Glycine max Glutathione reductase (LOC100783766)

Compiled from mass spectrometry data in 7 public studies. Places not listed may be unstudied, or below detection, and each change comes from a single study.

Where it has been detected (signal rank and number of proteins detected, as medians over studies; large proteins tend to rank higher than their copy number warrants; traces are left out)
* root; #360 of 5500 (1 study)
* alternative protein food; #500 of 4300 (1 study)
* leaf; #500 of 1800 (4 studies, 400 to 770)
* leaf (Glycine max with Tetranychus urticae); #430 of 840 (1 study)
* seed; #1000 of 3500 (1 study)